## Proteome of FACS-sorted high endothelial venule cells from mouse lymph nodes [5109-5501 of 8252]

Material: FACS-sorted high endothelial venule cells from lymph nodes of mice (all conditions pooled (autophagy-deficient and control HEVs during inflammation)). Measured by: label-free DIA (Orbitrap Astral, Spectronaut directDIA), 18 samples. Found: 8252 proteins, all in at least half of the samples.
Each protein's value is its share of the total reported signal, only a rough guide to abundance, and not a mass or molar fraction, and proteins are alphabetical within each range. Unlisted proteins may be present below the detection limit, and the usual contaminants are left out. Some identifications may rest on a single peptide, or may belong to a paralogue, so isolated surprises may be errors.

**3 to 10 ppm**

| symbol | protein |
| --- | --- |
| Aamdc | Mth938 domain-containing protein |
| Abhd17b | Alpha/beta hydrolase domain-containing protein 17B |
| Abhd17c | Alpha/beta hydrolase domain-containing protein 17C |
| Abi2 | Abl interactor 2 |
| Abt1 | Activator of basal transcription 1 |
| Acp5 | Tartrate-resistant acid phosphatase type 5 |
| Acyp2 | Acylphosphatase-2 |
| Ago3 | Protein argonaute-3 |
| Agtpbp1 | Cytosolic carboxypeptidase 1 |
| Akap13 | A-kinase anchor protein 13 |
| Akap9 | A-kinase anchor protein 9 |
| Alkbh3 | Alpha-ketoglutarate-dependent dioxygenase alkB homolog 3 |
| Alox5ap | Arachidonate 5-lipoxygenase-activating protein |
| Anapc7 | Anaphase-promoting complex subunit 7 |
| Apoa2 | Apolipoprotein A-II |
| Arap1 | Arf-GAP with Rho-GAP domain, ANK repeat and PH domain-containing protein 1 |
| Arhgap23 | Rho GTPase-activating protein 23 |
| Arid4a | AT-rich interactive domain-containing protein 4A |
| Armcx3 | Armadillo repeat-containing X-linked protein 3 |
| Armh3 | Armadillo-like helical domain-containing protein 3 |
| Arrb2 | Beta-arrestin-2 |
| Asf1a | Histone chaperone ASF1A |
| Atp1a4 | Sodium/potassium-transporting ATPase subunit alpha-4 |
| Bgn | Biglycan |
| Borcs6 | BLOC-1-related complex subunit 6 |
| Borcs8 | BLOC-1-related complex subunit 8 |
| Bptf | Bromodomain PHD finger transcription factor |
| Brap | BRCA1-associated protein |
| Bud23 | 18S rRNA (guanine-N(7))-methyltransferase |
| Ca13 | Carbonic anhydrase 13 |
| Capn5 | Calpain-5 |
| Carm1 | Histone-arginine methyltransferase CARM1 |
| Casp12 | Caspase-12 |
| Cbx4 | E3 SUMO-protein ligase CBX4 |
| Cbx6 | Chromobox protein homolog 6 |
| Ccdc50 | Coiled-coil domain-containing protein 50 |
| Ccdc54 | Coiled-coil domain-containing protein 54 |
| Ccnh | Cyclin-H |
| Ccnt1 | Cyclin-T1 |
| Ccser2 | Serine-rich coiled-coil domain-containing protein 2 |
| Cd3e | T-cell surface glycoprotein CD3 epsilon chain |
| Cdh2 | Cadherin-2 |
| Cdk19 | Cyclin-dependent kinase 19 |
| Cdkn2aipnl | CDKN2AIP N-terminal-like protein |
| Cebpz | CCAAT/enhancer-binding protein zeta |
| Cenpc | Centromere protein C |
| Cep250 | Centrosome-associated protein CEP250 |
| Cfd | Complement factor D |
| Chd1 | Chromodomain-helicase-DNA-binding protein 1 |
| Chm | Rab proteins geranylgeranyltransferase component A 1 |
| Chp2 | Calcineurin B homologous protein 2 |
| Chpt1 | Cholinephosphotransferase 1 |
| Chrac1 | Chromatin accessibility complex protein 1 |
| Ciao2a | Cytosolic iron-sulfur assembly component 2A |
| Cib1 | Calcium and integrin-binding protein 1 |
| Ciz1 | CDKN1A interacting zinc finger protein 1 |
| Clcn7 | H(+)/Cl(-) exchange transporter 7 |
| Cldn15 | Claudin-15 |
| Cldn5 | Claudin-5 |
| Cldnd1 | Claudin domain-containing protein 1 |
| Cnksr3 | Connector enhancer of kinase suppressor of ras 3 |
| Cnot2 | CCR4-NOT transcription complex subunit 2 |
| Cnot7 | CCR4-NOT transcription complex subunit 7 |
| Cnst | Consortin |
| Cntn1 | Contactin-1 |
| Col18a1 | Collagen alpha-1(XVIII) chain |
| Cpm | Carboxypeptidase M |
| Cracr2b | EF-hand calcium-binding domain-containing protein 4A |
| Cradd | Death domain-containing protein CRADD |
| Crlf2 | Cytokine receptor-like factor 2 |
| Crtc2 | CREB-regulated transcription coactivator 2 |
| Cwf19l2 | CWF19-like protein 2 |
| Cyp1a1 | Cytochrome P450 1A1 |
| Cyth2 | Cytohesin-2 |
| Cyth3 | Cytohesin-3 |
| Dcaf1 | DDB1- and CUL4-associated factor 1 |
| Dchs1 | Protocadherin-16 |
| Ddx31 | ATP-dependent DNA helicase DDX31 |
| Ddx3y | ATP-dependent RNA helicase DDX3Y |
| Ddx54 | ATP-dependent RNA helicase DDX54 |
| Dennd2d | DENN domain-containing protein 2D |
| Dgka | Diacylglycerol kinase alpha |
| Dhx35 | RNA helicase |
| Dipk2a | Divergent protein kinase domain 2A |
| Dis3l2 | DIS3-like exonuclease 2 |
| Dmtn | Dematin |
| Dnajb9 | DnaJ homolog subfamily B member 9 |
| Dnase2 | Deoxyribonuclease-2-alpha |
| Dnmt3a | DNA (cytosine-5)-methyltransferase 3A |
| Dock8 | Dedicator of cytokinesis protein 8 |
| Dym | Dymeclin |
| Ear1 | Eosinophil cationic protein 1 |
| Ecm1 | Extracellular matrix protein 1 |
| Efr3b | Protein EFR3 homolog B |
| Egln1 | Egl nine homolog 1 |
| Ehhadh | Peroxisomal bifunctional enzyme |
| Eif4e3 | Eukaryotic translation initiation factor 4E type 3 |
| Elf2 | ETS-related transcription factor Elf-2 |
| Elmo2 | Engulfment and cell motility protein 2 |
| Elof1 | Transcription elongation factor 1 homolog |
| Epb41l3 | Band 4.1-like protein 3 |
| Epm2aip1 | EPM2A-interacting protein 1 |
| Erbb2 | Receptor tyrosine-protein kinase erbB-2 |
| Ercc4 | DNA repair endonuclease XPF |
| Eri3 | ERI1 exoribonuclease 3 |
| Erlec1 | Endoplasmic reticulum lectin 1 |
| Ero1b | ERO1-like protein beta |
| Etnk1 | Ethanolamine kinase 1 |
| Exosc2 | Exosome complex component RRP4 |
| Eya3 | Protein phosphatase EYA3 |
| Fam167b | Protein FAM167B |
| Fam168a | Protein FAM168A |
| Fam210b | Protein FAM210B, mitochondrial |
| Fam234a | Protein FAM234A |
| Fblim1 | Filamin-binding LIM protein 1 |
| Fbln5 | Fibulin-5 |
| Fbxl20 | F-box/LRR-repeat protein 20 |
| Fbxo3 | F-box only protein 3 |
| Fcsk | L-fucose kinase |
| Fer | Tyrosine-protein kinase Fer |
| Filip1 | Filamin-A-interacting protein 1 |
| Foxp1 | Forkhead box protein P1 |
| Galm | Galactose mutarotase |
| Galt | Galactose-1-phosphate uridylyltransferase |
| Gas7 | Growth arrest-specific protein 7 |
| Get1 | Guided entry of tail-anchored proteins factor 1 |
| Get4 | Golgi to ER traffic protein 4 homolog |
| Gfm2 | Ribosome-releasing factor 2, mitochondrial |
| Gla | Alpha-galactosidase A |
| Gm56451 | Predicted gene, 56451 |
| Gmeb1 | Glucocorticoid modulatory element-binding protein 1 |
| Gnptab | N-acetylglucosamine-1-phosphotransferase subunits alpha/beta |
| Gnptg | N-acetylglucosamine-1-phosphotransferase subunit gamma |
| Golga3 | Golgin subfamily A member 3 |
| Gp1ba | Platelet glycoprotein Ib alpha chain |
| Gpalpp1 | GPALPP motifs-containing protein 1 |
| Gpr89 | Golgi pH regulator |
| Gspt2 | Eukaryotic peptide chain release factor GTP-binding subunit ERF3B |
| Gtf2h1 | General transcription factor IIH subunit 1 |
| Gtpbp3 | 5-taurinomethyluridine-[tRNA] synthase subunit GTPB3, mitochondrial |
| Guf1 | Translation factor Guf1, mitochondrial |
| H2bc26/H2bu2 | Histone H2B type 3-B |
| Hace1 | E3 ubiquitin-protein ligase HACE1 |
| Hbb-y | Hemoglobin subunit epsilon-Y2 |
| Heatr5a | HEAT repeat-containing protein 5A |
| Hebp1 | Heme-binding protein 1 |
| Hgd | Homogentisate 1,2-dioxygenase |
| Hikeshi | Protein Hikeshi |
| Hmg20b | SWI/SNF-related matrix-associated actin-dependent regulator of chromatin subfamily E member 1-related |
| Hmgcs1 | Hydroxymethylglutaryl-CoA synthase, cytoplasmic |
| Hoga1 | 4-hydroxy-2-oxoglutarate aldolase, mitochondrial |
| Hopx | Homeodomain-only protein |
| Hpf1 | Histone PARylation factor 1 |
| Hrg | Histidine-rich glycoprotein |
| Hscb | Iron-sulfur cluster co-chaperone protein HscB |
| Id1 | DNA-binding protein inhibitor ID-1 |
| Idua | Alpha-L-iduronidase |
| Igkv5-39 | Immunoglobulin kappa variable 5-39 |
| Il27ra | Interleukin-27 receptor subunit alpha |
| Inhca | Inhibitor of carbonic anhydrase |
| Ino80 | Chromatin-remodeling ATPase INO80 |
| Ino80c | INO80 complex subunit C |
| Ints11 | Integrator complex subunit 11 |
| Ints6l | Integrator complex subunit 6-like |
| Ints8 | Integrator complex subunit 8 |
| Iqsec2 | IQ motif and SEC7 domain-containing protein 2 |
| Irak3 | Interleukin-1 receptor-associated kinase 3 |
| Itch | E3 ubiquitin-protein ligase Itchy |
| Itgb2 | Integrin beta-2 |
| Jade2 | E3 ubiquitin-protein ligase Jade-2 |
| Jmjd1c | Probable JmjC domain-containing histone demethylation protein 2C |
| Jmjd6 | Bifunctional arginine demethylase and lysyl-hydroxylase JMJD6 |
| Kbtbd2 | Kelch repeat and BTB domain-containing protein 2 |
| Kcnj15 | ATP-sensitive inward rectifier potassium channel 15 |
| Kdelr3 | ER lumen protein-retaining receptor 3 |
| Kidins220 | Kinase D-interacting substrate 220 |
| Kif13a | Kinesin-like protein KIF13A |
| Kifc3 | Kinesin-like protein KIFC3 |
| Kyat1 | Kynurenine--oxoglutarate transaminase 1 |
| Lama1 | Laminin subunit alpha-1 |
| Lars2 | Probable leucine--tRNA ligase, mitochondrial |
| Ldhd | Probable D-lactate dehydrogenase, mitochondrial |
| Lhfpl2 | LHFPL tetraspan subfamily member 2 protein |
| Lhpp | Phospholysine phosphohistidine inorganic pyrophosphate phosphatase |
| Lpo | Lactoperoxidase |
| Lrrc40 | Leucine-rich repeat-containing protein 40 |
| Ly6c2 | Lymphocyte antigen 6C2 |
| Ly96 | Lymphocyte antigen 96 |
| Lysmd2 | LysM and putative peptidoglycan-binding domain-containing protein 2 |
| Mageb3 | MAGE family member B3 |
| Mak16 | Protein MAK16 homolog |
| Mansc1 | MANSC domain-containing protein 1 |
| Maob | Amine oxidase [flavin-containing] B |
| Map3k5 | Mitogen-activated protein kinase kinase kinase 5 |
| Map4k2 | Mitogen-activated protein kinase kinase kinase kinase 2 |
| Mapk8 | Mitogen-activated protein kinase 8 |
| Mast4 | Microtubule-associated serine/threonine-protein kinase 4 |
| Mcl1 | Induced myeloid leukemia cell differentiation protein Mcl-1 homolog |
| Mcpt4 | Mast cell protease 4 |
| Mdm1 | Nuclear protein MDM1 |
| Med22 | Mediator of RNA polymerase II transcription subunit 22 |
| Med8 | Mediator of RNA polymerase II transcription subunit 8 |
| Mfn2 | Mitofusin-2 |
| Mgmt | Methylated-DNA--protein-cysteine methyltransferase |
| Mios | GATOR2 complex protein MIOS |
| Mmab | Corrinoid adenosyltransferase MMAB |
| Mnt | Max-binding protein MNT |
| Morc2a | ATPase MORC2A |
| Mpeg1 | Macrophage-expressed gene 1 protein |
| Mrpl16 | Large ribosomal subunit protein uL16m |
| Mrpl20 | Large ribosomal subunit protein bL20m |
| Mrpl23 | Large ribosomal subunit protein uL23m |
| Mrpl3 | Large ribosomal subunit protein uL3m |
| Mrps14 | Small ribosomal subunit protein uS14m |
| Mrps18a | Large ribosomal subunit protein mL66 |
| Mrps21 | Small ribosomal subunit protein bS21m |
| Msl1 | Male-specific lethal 1 homolog |
| Mt1 | Metallothionein-1 |
| Mup18/Mup6/Mup11 | Major urinary protein 18 |
| Myo9b | Unconventional myosin-IXb |
| Nadk | NAD kinase |
| Nccrp1 | F-box only protein 50 |
| Ndufaf1 | Complex I intermediate-associated protein 30, mitochondrial |
| Nelfe | Negative elongation factor E |
| Nfat5 | Nuclear factor of activated T-cells 5 |
| Nfix | Nuclear factor 1 X-type |
| Nfkbia | NF-kappa-B inhibitor alpha |
| Nkap | NF-kappa-B-activating protein |
| Nnt | NAD(P) transhydrogenase, mitochondrial |
| Noc4l | Nucleolar complex protein 4 homolog |
| Nradd | Death domain-containing membrane protein NRADD |
| Nsa2 | Ribosome biogenesis protein NSA2 homolog |
| Nsmce4a | Non-structural maintenance of chromosomes element 4 |
| Nt5dc1 | 5'-nucleotidase domain-containing protein 1 |
| Ntmt1 | N-terminal Xaa-Pro-Lys N-methyltransferase 1 |
| Nubpl | Iron-sulfur cluster transfer protein NUBPL |
| Nudt13 | NAD(P)H pyrophosphatase NUDT13, mitochondrial |
| Nufip2 | FMR1-interacting protein NUFIP2 |
| Orc2 | Origin recognition complex subunit 2 |
| Pacs2 | Phosphofurin acidic cluster sorting protein 2 |
| Paox | Peroxisomal N(1)-acetyl-spermine/spermidine oxidase |
| Paqr4 | Progestin and adipoQ receptor family member 4 |
| Patl1 | Protein PAT1 homolog 1 |
| Pcbp3 | Poly(rC)-binding protein 3 |
| Pcdhga3 | Protocadherin gamma A3 |
| Pck1 | Phosphoenolpyruvate carboxykinase, cytosolic [GTP] |
| Pcyt2 | Ethanolamine-phosphate cytidylyltransferase |
| Pdlim4 | PDZ and LIM domain protein 4 |
| Pdzd2 | PDZ domain containing 2 |
| Pggt1b | Geranylgeranyl transferase type-1 subunit beta |
| Pgk2 | Phosphoglycerate kinase 2 |
| Phf10 | PHD finger protein 10 |
| Phf23 | PHD finger protein 23 |
| Phldb1 | Pleckstrin homology-like domain family B member 1 |
| Phospho1 | Phosphoethanolamine/phosphocholine phosphatase |
| Phrf1 | PHD and RING finger domain-containing protein 1 |
| Pias2 | E3 SUMO-protein ligase PIAS2 |
| Pigb | GPI alpha-1,2-mannosyltransferase 3 |
| Pkn3 | Serine/threonine-protein kinase N3 |
| Pkp1 | Plakophilin-1 |
| Plcg2 | 1-phosphatidylinositol 4,5-bisphosphate phosphodiesterase gamma-2 |
| Plekhg5 | Pleckstrin homology domain-containing family G member 5 |
| Plekhh3 | Pleckstrin homology domain-containing family H member 3 |
| Plxdc2 | Plexin domain-containing protein 2 |
| Pold4 | DNA polymerase delta subunit 4 |
| Ppan | Suppressor of SWI4 1 homolog |
| Ppcs | Phosphopantothenate--cysteine ligase |
| Pphln1 | Periphilin-1 |
| Ppp2r1b | Serine/threonine-protein phosphatase 2A 65 kDa regulatory subunit A beta isoform |
| Ppp2r5b | Serine/threonine-protein phosphatase 2A 56 kDa regulatory subunit beta isoform |
| Prdm2 | PR domain containing 2, with ZNF domain |
| Prmt7 | Protein arginine N-methyltransferase 7 |
| Prnp | Major prion protein |
| Prxl2c | Peroxiredoxin-like 2C |
| Ptdss2 | Phosphatidylserine synthase 2 |
| Ptgfrn | Prostaglandin F2 receptor negative regulator |
| Ptprg | Receptor-type tyrosine-protein phosphatase gamma |
| Pwwp3a | PWWP domain-containing DNA repair factor 3A |
| Pxdn | Peroxidasin homolog |
| Q3TQI7 | Splicing factor C9orf78 homolog |
| Q5XFZ0 | UPF0711 protein C18orf21 homolog |
| Q8BGN9 | Required for drug-induced death protein 1 |
| Rab23 | Ras-related protein Rab-23 |
| Rab31 | Ras-related protein Rab-31 |
| Rabgap1l | Rab GTPase-activating protein 1-like |
| Rbp4 | Retinol-binding protein 4 |
| Rbsn | Rabenosyn-5 |
| Rcor1 | REST corepressor 1 |
| Rdh1 | Retinol dehydrogenase 1 (All trans) |
| Rdh12 | Retinol dehydrogenase 12 |
| Reep4 | Receptor expression-enhancing protein 4 |
| Rere | Arginine-glutamic acid dipeptide repeats protein |
| Rexo4 | RNA exonuclease 4 |
| Rgs10 | Regulator of G-protein signaling 10 |
| Rhoj | Rho-related GTP-binding protein RhoJ |
| Rin1 | Ras and Rab interactor 1 |
| RO60 | RNA-binding protein Ro60 |
| Rpf1 | Ribosome production factor 1 |
| Rps19bp1 | Active regulator of SIRT1 |
| Rps6ka5 | Ribosomal protein S6 kinase alpha-5 |
| Rps6kb2 | Ribosomal protein S6 kinase beta-2 |
| Rrm1 | Ribonucleoside-diphosphate reductase large subunit |
| Rsad2 | S-adenosylmethionine-dependent nucleotide dehydratase RSAD2 |
| Rsbn1 | Lysine-specific demethylase 9 |
| Rtl8b | CAAX box 1 homolog A (Human) |
| Saal1 | Protein SAAL1 |
| Sap30 | Histone deacetylase complex subunit SAP30 |
| Sbno1 | Protein strawberry notch homolog 1 |
| Sco2 | Protein SCO2 homolog, mitochondrial |
| Sec22a | Vesicle-trafficking protein SEC22a |
| Selenoo | Protein adenylyltransferase SelO, mitochondrial |
| Sfr1 | Swi5-dependent recombination DNA repair protein 1 homolog |
| Sh2d1a | SH2 domain-containing protein 1A |
| Sharpin | Sharpin |
| Shfl | Shiftless antiviral inhibitor of ribosomal frameshifting protein homolog |
| Sik3 | Serine/threonine-protein kinase SIK3 |
| Sike1 | Suppressor of IKBKE 1 |
| Slc25a45 | Solute carrier family 25 member 45 |
| Slc30a9 | Proton-coupled zinc antiporter SLC30A9, mitochondrial |
| Slc35b3 | Adenosine 3'-phospho 5'-phosphosulfate transporter 2 |
| Smad5 | Mothers against decapentaplegic homolog 5 |
| Smarcad1 | SWI/SNF-related matrix-associated actin-dependent regulator of chromatin subfamily A containing DEAD/H box 1 |
| Smg1 | Serine/threonine-protein kinase SMG1 |
| Smim20 | Small integral membrane protein 20 |
| Smpd1 | Sphingomyelin phosphodiesterase |
| Snap47 | Synaptosomal-associated protein 47 |
| Snx15 | Sorting nexin-15 |
| Snx33 | Sorting nexin-33 |
| Spata13 | Spermatogenesis-associated protein 13 |
| Sphk2 | Sphingosine kinase 2 |
| Spryd7 | SPRY domain-containing protein 7 |
| Srpk1 | SRSF protein kinase 1 |
| St6galnac3 | Alpha-N-acetylgalactosaminide alpha-2,6-sialyltransferase 3 |
| Stard5 | StAR-related lipid transfer protein 5 |
| Stn1 | CST complex subunit STN1 |
| Stx3 | Syntaxin-3 |
| Swi5 | DNA repair protein SWI5 homolog |
| Taf13 | Transcription initiation factor TFIID subunit 13 |
| Taf3 | Transcription initiation factor TFIID subunit 3 |
| Tbc1d20 | TBC1 domain family member 20 |
| Tbc1d5 | TBC1 domain family member 5 |
| Tdrd7 | Tudor domain-containing protein 7 |
| Tefm | Transcription elongation factor, mitochondrial |
| Tex261 | Protein TEX261 |
| Timm21 | Mitochondrial import inner membrane translocase subunit Tim21 |
| Timmdc1 | Complex I assembly factor TIMMDC1, mitochondrial |
| Tle3 | Transducin-like enhancer protein 3 |
| Tlk2 | Serine/threonine-protein kinase tousled-like 2 |
| Tm2d2 | TM2 domain-containing protein 2 |
| Tmem185a/Tmem185b | Transmembrane protein 185A |
| Tmem47 | Transmembrane protein 47 |
| Tnfrsf1a | Tumor necrosis factor receptor superfamily member 1A |
| Tomm7 | Mitochondrial import receptor subunit TOM7 homolog |
| Tox2 | TOX high mobility group box family member 2 |
| Tpst1 | Protein-tyrosine sulfotransferase 1 |
| Trim14 | Tripartite motif-containing protein 14 |
| Trim26 | Tripartite motif-containing protein 26 |
| Trim30a | Tripartite motif-containing protein 30A |
| Trim65 | E3 ubiquitin-protein ligase TRIM65 |
| Trmt6 | tRNA (adenine(58)-N(1))-methyltransferase non-catalytic subunit TRM6 |
| Tsku | Tsukushi |
| Ttc7b | Tetratricopeptide repeat protein 7B |
| Ubr1 | E3 ubiquitin-protein ligase UBR1 |
| Utp11 | Probable U3 small nucleolar RNA-associated protein 11 |
| Utp6 | U3 small nucleolar RNA-associated protein 6 homolog |
| Vma22 | Vacuolar ATPase assembly protein VMA22 |
| Vps37a | Vacuolar protein sorting-associated protein 37A |
| Vps50 | Syndetin |
| Wac | WW domain-containing adapter protein with coiled-coil |
| Wbp4 | WW domain-binding protein 4 |
| Wdr6 | tRNA (34-2'-O)-methyltransferase regulator WDR6 |
| Wdr91 | WD repeat-containing protein 91 |
| Whr1 | Winged helix repair factor 1 |
| Wipf2 | WAS/WASL-interacting protein family member 2 |
| Wnk2 | Serine/threonine-protein kinase WNK2 |
| Wwox | WW domain-containing oxidoreductase |
| Xpo4 | Exportin-4 |
| Yeats4 | YEATS domain-containing protein 4 |
| Ythdf1 | YTH domain-containing family protein 1 |
| Ythdf2 | YTH domain-containing family protein 2 |
| Zcchc10 | Zinc finger CCHC domain-containing protein 10 |
| Zcchc17 | Zinc finger CCHC domain-containing protein 17 |
| Zdhhc3 | Palmitoyltransferase ZDHHC3 |
| Zfp407 | Zinc finger protein 407 |
| Zfp558 | Zinc finger protein 558 |
| Zhx2 | Zinc fingers and homeoboxes protein 2 |
| Zmym4 | Zinc finger MYM-type protein 4 |
| Znf143 | Zinc finger protein 143 |
| Znf280c | Zinc finger protein 280C |
| Znf787 | Zinc finger protein 787 |
| Znf827 | Zinc finger protein 827 |
| Znrd2 | Protein ZNRD2 |
| Zrsr2-ps1 | U2 small nuclear ribonucleoprotein auxiliary factor 35 kDa subunit-related protein 2-like |